Recql4 (ATP-dependent DNA helicase Q4), Mus musculus [Q75NR7]

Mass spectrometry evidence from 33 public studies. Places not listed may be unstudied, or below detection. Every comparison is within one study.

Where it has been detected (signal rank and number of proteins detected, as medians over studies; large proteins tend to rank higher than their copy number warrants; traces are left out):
- bone marrow inflammatory monocytes  rank 2800 of 6700 (1 study)
- NIH-3T3 cells  rank 2800 of 5700 (1 study)
- ML-1 cells  rank 3600 of 7000 (1 study)
- E0771 cells  rank 3400 of 6000 (1 study)
- mIMCD-3 cells  rank 3100 of 4700 (1 study)
- forearm bone  rank 3800 of 6400 (1 study)
- Th17 cells  rank 3900 of 6000 (1 study)
- CD8+ T cells  rank 4600 of 7300 (2 studies, 4400 to 4700)
- Th2 cells  rank 4700 of 7100 (1 study)
- lymph node T cells  rank 4800 of 7000 (1 study)
- blood progenitor cells  rank 5300 of 8300 (1 study)
- embryonic stem cells  rank 5000 of 7200 (3 studies, 3200 to 5500)

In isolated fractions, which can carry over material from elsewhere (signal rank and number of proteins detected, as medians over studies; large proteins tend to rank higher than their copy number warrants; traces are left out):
- embryonic stem cells, chromatin  rank 2000 of 7900 (1 study)

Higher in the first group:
- B cells purified from lymph nodes of adult C57BL/6 mice; anti-CD40 + IL-4 (40 h) vs naive: quantified only in CD40 + IL-4 (n=3)
- B cells purified from lymph nodes of adult C57BL/6 mice; anti-IgM (40 h) vs naive: quantified only in IgM (n=3)
- B cells purified from lymph nodes of adult C57BL/6 mice; anti-IgM + anti-CD40 (40 h) vs naive: quantified only in IgM + CD40 (n=3)
- B cells purified from lymph nodes of adult C57BL/6 mice; anti-IgM + anti-CD40 + IL-4 (40 h) vs naive: quantified only in IgM + CD40 + IL-4 (n=3)
- B cells purified from lymph nodes of adult C57BL/6 mice; anti-IgM + IL-4 (40 h) vs naive: quantified only in IgM + IL-4 (n=3)
- CD8+ T cells from wild-type mice; CD3/CD28 stimulation for 48 h vs not stimulated, Foxk1 knockout: quantified only in KO 48 h (n=4)
- in vitro activated cytotoxic T lymphocytes from mouse, maintained in IL-2; Usp30 knockout vs wild type, IL-2 maintained: 1.9x (n=4)
- in vitro activated cytotoxic T lymphocytes from mouse, maintained in IL-2; Usp30 knockout vs wild type, both restimulated with anti-CD3 for 4.5 h: 2.9x (n=4)
- in vitro activated cytotoxic T lymphocytes from mouse, maintained in IL-2; Usp30 knockout vs wild type, both restimulated with anti-CD3 for 4.5 h plus cycloheximide: 1.9x (n=4)
- mouse embryonic fibroblasts and early iPSC colonies during reprogramming with Yamanaka factors; CYLD-deficient vs wild-type, day 4 of reprogramming: 1.7x (n=3)
- immortalized mouse macrophages (wild type); LPS (6 h) vs untreated: 2.4x (n=3)
- mouse embryonic fibroblast (MEF) cells; osmotic stress (sucrose 450 mosm/L, 24 h) vs control medium, both mock transfected: 2.8x (n=5)
- mouse embryonic fibroblast (MEF) cells; osmotic stress (sucrose 450 mosm/L, 24 h) vs control medium, both Bpgm knockdown: 2.4x (n=5)
- sorted male germ cells from mouse testis; early pachytene vs zygotene spermatocytes: 2.1x (n=3)

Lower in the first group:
- splenic CD23+ B cells from mice, purified and stimulated in vitro; TLR9 ligand added vs none, in wild-type B cells stimulated with anti-IgM and anti-CD40: 1.3x (n=4)
- splenic CD23+ B cells from mice, purified and stimulated in vitro; TLR9 ligand added vs none, in Rock1 knockout B cells stimulated with anti-IgM and anti-CD40: 1.3x (n=4)
- mouse EPP2 pancreatic cancer cells with doxycycline-induced Cas9; 50 nM rapamycin (40 h) vs DMSO in control cells: 1.6x (n=5)
- mouse EPP2 pancreatic cancer cells with doxycycline-induced Cas9; 50 nM rapamycin (40 h) vs DMSO in Ctu1 knockout cells: 2.1x (n=5)
- mouse EPP2 pancreatic cancer cells with doxycycline-induced Cas9; 50 nM rapamycin (40 h) vs DMSO in Elp3 knockout cells: 2x (n=5)
- mouse MBEC4 brain microvascular endothelial cells; GCN2iB vs DMSO, in normal arginine medium: 1.7x (n=3)
- sorted male germ cells from mouse testis; zygotene vs leptotene spermatocytes: 2.9x (n=3)
- sorted male germ cells from mouse testis; early diplotene vs late pachytene spermatocytes: 2x (n=3)
- murine T cells; hypoxia vs normoxia, wild type: 1.7x (n=4)

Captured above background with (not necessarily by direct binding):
- anti-HA pull-downs from mouse B3 pre-B cells; HA-IKZF1 wild-type pull-down vs control cells pull-down: 20x (n=3)
- acyl-biotin exchange pull-downs from immortalized mouse bone marrow-derived macrophages; hydroxylamine-treated vs no-hydroxylamine control, LPS-stimulated cells: 2.9x (n=3)
- streptavidin pull-downs with biotinylated RNA oligonucleotides from lysate of mouse NSC-34 cells; Biotin-pd7SK pull-down vs scrambled Biotin-scr control: quantified only in 7SK pull-down (n=3)

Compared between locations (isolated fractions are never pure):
- soleus muscle of mice, dissected into parts; tendon vs central muscle: 22x lower (n=4)

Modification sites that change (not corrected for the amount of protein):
- S241 phosphorylation (Q75NR7): Erk1-knockout, Erk2-null mouse embryonic stem cells expressing analogue-sensitive Erk2 Q103A and inducible cRAF-ErT2; 4OHT induction of cRAF-ErT2 (2 h) vs non-induced, both with DMSO: 1.3x higher (n=3)
- S256 phosphorylation (Q75NR7): mouse Ba/F3 pro-B cells expressing JAK2; EPO vs untreated, wild-type JAK2: quantified only in WT EPO (n=4)